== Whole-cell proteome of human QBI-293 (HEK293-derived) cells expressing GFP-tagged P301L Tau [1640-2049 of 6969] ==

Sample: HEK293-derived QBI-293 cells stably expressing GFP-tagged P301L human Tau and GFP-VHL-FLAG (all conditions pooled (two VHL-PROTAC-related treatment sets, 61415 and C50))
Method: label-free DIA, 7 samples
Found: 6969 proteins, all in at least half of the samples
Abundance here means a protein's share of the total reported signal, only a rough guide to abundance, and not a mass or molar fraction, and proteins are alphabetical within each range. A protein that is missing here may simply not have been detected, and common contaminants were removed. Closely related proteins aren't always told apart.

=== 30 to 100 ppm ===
Symbol	Protein name
AAGAB	Alpha- and gamma-adaptin-binding protein p34
AAMP	Angio-associated migratory cell protein
ABCF2	ATP-binding cassette sub-family F member 2
ACACA	Acetyl-CoA carboxylase 1
ACAD9	Complex I assembly factor ACAD9, mitochondrial
ACADSB	Short/branched chain specific acyl-CoA dehydrogenase, mitochondrial
ACO1	Cytoplasmic aconitate hydratase
ACOT13	Acyl-coenzyme A thioesterase 13
ADD1	Alpha-adducin
ADRM1	Proteasomal ubiquitin receptor ADRM1
AGL	Glycogen debranching enzyme
AHCYL1	S-adenosylhomocysteine hydrolase-like protein 1
AKAP8	A-kinase anchor protein 8
AKT1S1	Proline-rich AKT1 substrate 1
ALCAM	CD166 antigen
ALDH6A1	Methylmalonate-semialdehyde/malonate-semialdehyde dehydrogenase [acylating], mitochondrial
ALG5	Dolichyl-phosphate beta-glucosyltransferase
ANKFY1	Rabankyrin-5
ANKRD17	Ankyrin repeat domain-containing protein 17
ANXA4	Annexin A4
AP1G1	AP-1 complex subunit gamma-1
AP2A1	AP-2 complex subunit alpha-1
AP3M1	AP-3 complex subunit mu-1
APOE	Apolipoprotein E
ARF6	ADP-ribosylation factor 6
ARHGAP1	Rho GTPase-activating protein 1
ARHGAP17	Rho GTPase-activating protein 17
ARIH1	E3 ubiquitin-protein ligase ARIH1
ARL2	ADP-ribosylation factor-like protein 2
ARMC1	Armadillo repeat-containing protein 1
ASS1	Argininosuccinate synthase
ATAD1	Outer mitochondrial transmembrane helix translocase
ATP6V1C1	V-type proton ATPase subunit C 1
ATP6V1H	V-type proton ATPase subunit H
B2M	Beta-2-microglobulin
B3GAT3	Galactosylgalactosylxylosylprotein 3-beta-glucuronosyltransferase 3
BACC1	BPTF-associated chromatin complex component 1
BAG3	BAG family molecular chaperone regulator 3
BCAP31	B-cell receptor-associated protein 31
BPTF	Nucleosome-remodeling factor subunit BPTF
BRD2	Bromodomain-containing protein 2
BRD3	Bromodomain-containing protein 3
BRD4	Bromodomain-containing protein 4
BUD23	18S rRNA (guanine-N(7))-methyltransferase
BUD31	Protein BUD31 homolog
C11orf98	Uncharacterized protein C11orf98
CARS1	Cysteine--tRNA ligase, cytoplasmic
CASP7	Caspase-7
CAVIN1	Caveolae-associated protein 1
CCDC47	PAT complex subunit CCDC47
CCDC86	Coiled-coil domain-containing protein 86
CD2AP	CD2-associated protein
CDC73	Parafibromin
CDH2	Cadherin-2
CENPM	Centromere protein M
CHD1L	Chromodomain-helicase-DNA-binding protein 1-like
CHMP4B	Charged multivesicular body protein 4b
CHTOP	Chromatin target of PRMT1 protein
CIAO2B	Cytosolic iron-sulfur assembly component 2B
CIRBP	Cold-inducible RNA-binding protein
CISD2	CDGSH iron-sulfur domain-containing protein 2
CLPTM1L	Lipid scramblase CLPTM1L
CLTB	Clathrin light chain B
CLUH	Clustered mitochondria protein homolog
CMAS	N-acylneuraminate cytidylyltransferase
CMSS1	Protein CMSS1
CNOT3	CCR4-NOT transcription complex subunit 3
CNP	2',3'-cyclic-nucleotide 3'-phosphodiesterase
COPG2	Coatomer subunit gamma-2
COPS4	COP9 signalosome complex subunit 4
COPS6	COP9 signalosome complex subunit 6
COPS8	COP9 signalosome complex subunit 8
CORO7	Coronin-7
CPSF1	Cleavage and polyadenylation specificity factor subunit 1
CPVL	Probable serine carboxypeptidase CPVL
CRABP2	Cellular retinoic acid-binding protein 2
CSNK1A1	Casein kinase I isoform alpha
CSTF1	Cleavage stimulation factor subunit 1
CTNNA2/CTNNA1	Catenin alpha-2
CTNNB1	Catenin beta-1
CTSB	Cathepsin B
CTSC	Dipeptidyl peptidase 1
CTSZ	Cathepsin Z
CUL1	Cullin-1
CUL3	Cullin-3
CUTC	Copper homeostasis protein cutC homolog
CWC15	Spliceosome-associated protein CWC15 homolog
CYB5A	Cytochrome b5
CYFIP1	Cytoplasmic FMR1-interacting protein 1
CYP51A1	Lanosterol 14-alpha demethylase
CZIB	CXXC motif containing zinc binding protein
DBR1	Lariat debranching enzyme
DCK	Deoxycytidine kinase
DDAH2	Putative hydrolase DDAH2
DDX54	ATP-dependent RNA helicase DDX54
DERL1	Derlin-1
DFFA	DNA fragmentation factor subunit alpha
DFFB	DNA fragmentation factor subunit beta
DHX30	ATP-dependent RNA helicase DHX30
DHX36	ATP-dependent DNA/RNA helicase DHX36
DIABLO	Diablo IAP-binding mitochondrial protein
DIPK1B	Divergent protein kinase domain 1B
DNAAF5	Dynein axonemal assembly factor 5
DYNC1LI1	Cytoplasmic dynein 1 light intermediate chain 1
EEF1E1	Eukaryotic translation elongation factor 1 epsilon-1
EHD1	EH domain-containing protein 1
EIF1B/EIF1	Eukaryotic translation initiation factor 1b
EIF2A	Eukaryotic translation initiation factor 2A
EIF2B1	Translation initiation factor eIF2B subunit alpha
EIF2B4	Translation initiation factor eIF2B subunit delta
ELP3	Elongator complex protein 3
EMC6	ER membrane protein complex subunit 6
EMD	Emerin
EPHX1	Epoxide hydrolase 1
EXOC3	Exocyst complex component 3
EXOC7	Exocyst complex component 7
EXOSC1	Exosome complex component CSL4
EXOSC10	Exosome complex component 10
EXOSC4	Exosome complex component RRP41
EXOSC5	Exosome complex component RRP46
EXOSC7	Exosome complex component RRP42
FABP5P3/FABP5	Putative fatty acid-binding protein 5-like protein 3
FAF2	FAS-associated factor 2
FAM3C	Protein FAM3C
FH	Fumarate hydratase, mitochondrial
FKBP5	Peptidyl-prolyl cis-trans isomerase FKBP5
FKBP9	Peptidyl-prolyl cis-trans isomerase FKBP9
FLOT2	Flotillin-2
FOXK1	Forkhead box protein K1
FRG1	Protein FRG1
FTO	Alpha-ketoglutarate-dependent dioxygenase FTO
FUS	RNA-binding protein FUS
GAMT	Guanidinoacetate N-methyltransferase
GATAD2A	Transcriptional repressor p66-alpha
GATD1	Glutamine amidotransferase-like class 1 domain-containing protein 1
GATD3	Glutamine amidotransferase-like class 1 domain-containing protein 3, mitochondrial
GEMIN2	Gem-associated protein 2
GEMIN5	Gem-associated protein 5
GIGYF2	GRB10-interacting GYF protein 2
GINS4	DNA replication complex GINS protein SLD5
GLRX3	Glutaredoxin-3
GLS	Glutaminase kidney isoform, mitochondrial
GLUL	Glutamine synthetase
GLYR1	Cytokine-like nuclear factor N-PAC
GMPPB	Mannose-1-phosphate guanylyltransferase catalytic subunit beta
GNA11	Guanine nucleotide-binding protein subunit alpha-11
GNAI3	Guanine nucleotide-binding protein G(i) subunit alpha-3
GNB4	Guanine nucleotide-binding protein subunit beta-4
GPC4	Glypican-4
GPD2	Glycerol-3-phosphate dehydrogenase, mitochondrial
GPRC5A	Retinoic acid-induced protein 3
GRK2	Beta-adrenergic receptor kinase 1
GSK3A	Glycogen synthase kinase-3 alpha
GTF2F1	General transcription factor IIF subunit 1
GTF3C4	General transcription factor 3C polypeptide 4
HACL1	2-hydroxyacyl-CoA lyase 1
HDDC2	5'-deoxynucleotidase HDDC2
HDGFL2	Hepatoma-derived growth factor-related protein 2
HEXA	Beta-hexosaminidase subunit alpha
HIKESHI	Protein Hikeshi
HLA-C	HLA class I histocompatibility antigen, C alpha chain
HM13	Signal peptide peptidase
HSPB8	Heat shock protein beta-8
IDH1	Isocitrate dehydrogenase [NADP] cytoplasmic
IGBP1	Immunoglobulin-binding protein 1
IK	Protein Red
ILK	Scaffold protein ILK
INTS1	Integrator complex subunit 1
IPO8	Importin-8
IRS2	Insulin receptor substrate 2
ISCA2	Iron-sulfur cluster assembly 2 homolog, mitochondrial
IST1	IST1 homolog
KCMF1	E3 ubiquitin-protein ligase KCMF1
KIAA1143	Uncharacterized protein KIAA1143
KIF11	Kinesin-like protein KIF11
KIFBP	KIF-binding protein
KLC1	Kinesin light chain 1
KPNA1	Importin subunit alpha-5
KRI1	Protein KRI1 homolog
L3HYPDH	Trans-3-hydroxy-L-proline dehydratase
LACTB2	Endoribonuclease LACTB2
LANCL1	Glutathione S-transferase LANCL1
LGALS1	Galectin-1
LGALS3	Galectin-3
LIG1	DNA ligase 1
LMAN2	Vesicular integral-membrane protein VIP36
LRRC41	Leucine-rich repeat-containing protein 41
LSM6	U6 snRNA-associated Sm-like protein LSm6
LTV1	Protein LTV1 homolog
LYRM7	Complex III assembly factor LYRM7
M6PR	Cation-dependent mannose-6-phosphate receptor
MAGOHB	Protein mago nashi homolog 2
MAPK14	Mitogen-activated protein kinase 14
MAPRE3	Microtubule-associated protein RP/EB family member 3
MBD3	Methyl-CpG-binding domain protein 3
MCMBP	Mini-chromosome maintenance complex-binding protein
MCRIP1	Mapk-regulated corepressor-interacting protein 1
ME1	NADP-dependent malic enzyme
MESD	LRP chaperone MESD
MGMT	Methylated-DNA--protein-cysteine methyltransferase
MGST2	Microsomal glutathione S-transferase 2
MGST3	Glutathione S-transferase 3, mitochondrial
MMAB	Corrinoid adenosyltransferase MMAB
MOV10	Helicase MOV-10
MPG	DNA-3-methyladenine glycosylase
MRPL13	Large ribosomal subunit protein uL13m
MRPL20	Large ribosomal subunit protein bL20m
MRPL22	Large ribosomal subunit protein uL22m
MRPL23	Large ribosomal subunit protein uL23m
MRPL24	Large ribosomal subunit protein uL24m
MRPL44	Large ribosomal subunit protein mL44
MRPL47	Large ribosomal subunit protein uL29m
MRPL58	Large ribosomal subunit protein mL62
MRPS17	Small ribosomal subunit protein uS17m
MRPS23	Small ribosomal subunit protein mS23
MRPS27	Small ribosomal subunit protein mS27
MRPS5	Small ribosomal subunit protein uS5m
MTX1	Metaxin-1
MYO1C	Unconventional myosin-Ic
MYO1D	Unconventional myosin-Id
NAA25	N-alpha-acetyltransferase 25, NatB auxiliary subunit
NAGK	N-acetyl-D-glucosamine kinase
NAPA	Alpha-soluble NSF attachment protein
NCBP2	Nuclear cap-binding protein subunit 2
NCKAP1	Nck-associated protein 1
NDRG1	Protein NDRG1
NDUFA5	NADH dehydrogenase [ubiquinone] 1 alpha subcomplex subunit 5
NDUFAF2	NADH dehydrogenase [ubiquinone] 1 alpha subcomplex assembly factor 2
NDUFB4	NADH dehydrogenase [ubiquinone] 1 beta subcomplex subunit 4
NDUFB5	NADH dehydrogenase [ubiquinone] 1 beta subcomplex subunit 5, mitochondrial
NDUFB6	NADH dehydrogenase [ubiquinone] 1 beta subcomplex subunit 6
NDUFB8	NADH dehydrogenase [ubiquinone] 1 beta subcomplex subunit 8, mitochondrial
NDUFS1	NADH-ubiquinone oxidoreductase 75 kDa subunit, mitochondrial
NDUFS2	NADH dehydrogenase [ubiquinone] iron-sulfur protein 2, mitochondrial
NDUFS6	NADH dehydrogenase [ubiquinone] iron-sulfur protein 6, mitochondrial
NDUFS7	NADH dehydrogenase [ubiquinone] iron-sulfur protein 7, mitochondrial
NECAP2	Adaptin ear-binding coat-associated protein 2
NECTIN2	Nectin-2
NEFL	Neurofilament light polypeptide
NHLRC2	NHL repeat-containing protein 2
NHP2	H/ACA ribonucleoprotein complex subunit 2
NLE1	Notchless protein homolog 1
NME7	Nucleoside diphosphate kinase homolog 7
NOP14	Nucleolar protein 14
NOSIP	Nitric oxide synthase-interacting protein
NPC2	NPC intracellular cholesterol transporter 2
NRDC	Nardilysin
NUCB2	Nucleobindin-2
NUCKS1	Nuclear ubiquitous casein and cyclin-dependent kinase substrate 1
NUDCD1	NudC domain-containing protein 1
NUDT19	Acyl-coenzyme A diphosphatase NUDT19
NUFIP2	FMR1-interacting protein NUFIP2
NUP153	Nuclear pore complex protein Nup153
NUP160	Nuclear pore complex protein Nup160
NUP54	Nucleoporin p54
NUP85	Nuclear pore complex protein Nup85
NUP88	Nuclear pore complex protein Nup88
OGFR	Opioid growth factor receptor
OGT	UDP-N-acetylglucosamine--peptide N-acetylglucosaminyltransferase 110 kDa subunit
OSBP	Oxysterol-binding protein 1
PAK1	Serine/threonine-protein kinase PAK 1
PANK4	4'-phosphopantetheine phosphatase
PAPOLA	Poly(A) polymerase alpha
PC	Pyruvate carboxylase, mitochondrial
PCYOX1	Prenylcysteine oxidase 1
PDCD11	Protein RRP5 homolog
PDS5A	Sister chromatid cohesion protein PDS5 homolog A
PDXDC1	Pyridoxal-dependent decarboxylase domain-containing protein 1
PES1	Pescadillo homolog
PEX19	Peroxisomal biogenesis factor 19
PFDN5	Prefoldin subunit 5
PFKL	ATP-dependent 6-phosphofructokinase, liver type
PHF6	PHD finger protein 6
PIH1D1	PIH1 domain-containing protein 1
PLAA	Phospholipase A-2-activating protein
PLS1	Plastin-1
PM20D2	Xaa-Arg dipeptidase
PMM2	Phosphomannomutase 2
PMVK	Phosphomevalonate kinase
PNO1	RNA-binding protein PNO1
POLD2	DNA polymerase delta subunit 2
POLR2E	DNA-directed RNA polymerases I, II, and III subunit RPABC1
POLR3C	DNA-directed RNA polymerase III subunit RPC3
POR	NADPH--cytochrome P450 reductase
PPIG	Peptidyl-prolyl cis-trans isomerase G
PPM1B	Protein phosphatase 1B
PPP1R7	Protein phosphatase 1 regulatory subunit 7
PPP1R8	Nuclear inhibitor of protein phosphatase 1
PPP2R1B	Serine/threonine-protein phosphatase 2A 65 kDa regulatory subunit A beta isoform
PPP3R1	Calcineurin subunit B type 1
PPP4C	Serine/threonine-protein phosphatase 4 catalytic subunit
PPP6C	Serine/threonine-protein phosphatase 6 catalytic subunit
PPT1	Palmitoyl-protein thioesterase 1
PRAF2	PRA1 family protein 2
PREB	Guanine nucleotide-exchange factor SEC12
PRIM1	DNA primase small subunit
PRKAR2A	cAMP-dependent protein kinase type II-alpha regulatory subunit
PRPF3	U4/U6 small nuclear ribonucleoprotein Prp3
PRPF4	U4/U6 small nuclear ribonucleoprotein Prp4
PRPSAP1	Phosphoribosyl pyrophosphate synthase-associated protein 1
PSMD10	26S proteasome non-ATPase regulatory subunit 10
PSMD8	26S proteasome non-ATPase regulatory subunit 8
PTBP3	Polypyrimidine tract-binding protein 3
PTPN1	Tyrosine-protein phosphatase non-receptor type 1
PTPN11	Tyrosine-protein phosphatase non-receptor type 11
PTPRF	Receptor-type tyrosine-protein phosphatase F
PTRH2	Peptidyl-tRNA hydrolase 2, mitochondrial
PYCR3	Pyrroline-5-carboxylate reductase 3
QPRT	Nicotinate-nucleotide pyrophosphorylase [carboxylating]
QTRT1	Queuine tRNA-ribosyltransferase catalytic subunit 1
RAB2A	Ras-related protein Rab-2A
RANBP3	Ran-binding protein 3
RBBP7	Histone-binding protein RBBP7
RBBP9	Serine hydrolase RBBP9
RBM17	Splicing factor 45
RBM22	Pre-mRNA-splicing factor RBM22
RBM4	RNA-binding protein 4
RBM42	RNA-binding protein 42
RCC1L	RCC1-like G exchanging factor-like protein
RDH13	Retinol dehydrogenase 13
RECQL	ATP-dependent DNA helicase Q1
RELA	Transcription factor p65
REXO4	RNA exonuclease 4
RFC3	Replication factor C subunit 3
RGS10	Regulator of G-protein signaling 10
RHOT2	Mitochondrial Rho GTPase 2
RIC8A	Chaperone Ric-8A
RNASEH2A	Ribonuclease H2 subunit A
RNASEH2C	Ribonuclease H2 subunit C
RNF181	E3 ubiquitin-protein ligase RNF181
RPS27L	Ribosomal protein eS27-like
RRAGA	Ras-related GTP-binding protein A
RRM2	Ribonucleoside-diphosphate reductase subunit M2
RRP12	RRP12-like protein
RRP1B	Ribosomal RNA processing protein 1 homolog B
RRP9	U3 small nucleolar RNA-interacting protein 2
RRS1	Ribosome biogenesis regulatory protein homolog
RSF1	Remodeling and spacing factor 1
RTCA	RNA 3'-terminal phosphate cyclase
RTN3	Reticulon-3
SAR1B	Small COPII coat GTPase SAR1B
SCO2	Protein SCO2 homolog, mitochondrial
SEPHS1	Selenide, water dikinase 1
SEPTIN8	Septin-8
SF3B5	Splicing factor 3B subunit 5
SIN3A	Paired amphipathic helix protein Sin3a
SLK	STE20-like serine/threonine-protein kinase
SMAD1/SMAD5	Mothers against decapentaplegic homolog 1
SMARCE1	SWI/SNF-related matrix-associated actin-dependent regulator of chromatin subfamily E member 1
SMCHD1	Structural maintenance of chromosomes flexible hinge domain-containing protein 1
SNCA	Alpha-synuclein
SNW1	SNW domain-containing protein 1
SNX9	Sorting nexin-9
SORD	Sorbitol dehydrogenase
SRP54	Signal recognition particle subunit SRP54
SRSF10	Serine/arginine-rich splicing factor 10
SSNA1	Microtubule nucleation factor SSNA1
STAG2	Cohesin subunit SA-2
STAU2	Double-stranded RNA-binding protein Staufen homolog 2
STT3B	Dolichyl-diphosphooligosaccharide--protein glycosyltransferase subunit STT3B
SUPT6H	Transcription elongation factor SPT6
SWAP70	Switch-associated protein 70
TBCC	Tubulin-specific chaperone C
TBCD	Tubulin-specific chaperone D
TELO2	Telomere length regulation protein TEL2 homolog
TFCP2	Alpha-globin transcription factor CP2
THEM6	Protein THEM6
THOP1	Thimet oligopeptidase
TIA1	Cytotoxic granule associated RNA binding protein TIA1
TIGAR	Fructose-2,6-bisphosphatase TIGAR
TIMM8B	Mitochondrial import inner membrane translocase subunit Tim8 B
TLE3	Transducin-like enhancer protein 3
TLN2	Talin-2
TM9SF3	Transmembrane 9 superfamily member 3
TMCO1	Calcium load-activated calcium channel
TMEM43	Transmembrane protein 43
TMSB4X	Thymosin beta-4
TOR1AIP1	Torsin-1A-interacting protein 1
TRAFD1	TRAF-type zinc finger domain-containing protein 1
TRMT1	tRNA (guanine(26)-N(2))-dimethyltransferase
TSG101	Tumor susceptibility gene 101 protein
TXNDC12	Thioredoxin domain-containing protein 12
UBAC1	Ubiquitin-associated domain-containing protein 1
UBE2E2	Ubiquitin-conjugating enzyme E2 E2
UBL5	Ubiquitin-like protein 5
UCHL3	Ubiquitin carboxyl-terminal hydrolase isozyme L3
UCK2	Uridine-cytidine kinase 2
UHRF1	E3 ubiquitin-protein ligase UHRF1
UROD	Uroporphyrinogen decarboxylase
USP36	Ubiquitin carboxyl-terminal hydrolase 36
UTP18	U3 small nucleolar RNA-associated protein 18 homolog
UTP4	U3 small nucleolar RNA-associated protein 4 homolog
VAMP2/VAMP3	Vesicle-associated membrane protein 2
VPS45	Vacuolar protein sorting-associated protein 45
VPS4B	Vacuolar protein sorting-associated protein 4B
VTI1B	Vesicle transport through interaction with t-SNAREs homolog 1B
WDR12	Ribosome biogenesis protein WDR12
WDR43	WD repeat-containing protein 43
WIPF2	WAS/WASL-interacting protein family member 2
WNK1	Serine/threonine-protein kinase WNK1
XPOT	Exportin-T
YAP1	Transcriptional coactivator YAP1
YBX3/YBX1	Y-box-binding protein 3
YY1	Transcriptional repressor protein YY1
ZC3H11A	Zinc finger CCCH domain-containing protein 11A
ZCCHC8	Zinc finger CCHC domain-containing protein 8
ZNF579	Zinc finger protein 579
ZNF598	E3 ubiquitin-protein ligase ZNF598
ZPR1	Zinc finger protein ZPR1
ZRANB2	Zinc finger Ran-binding domain-containing protein 2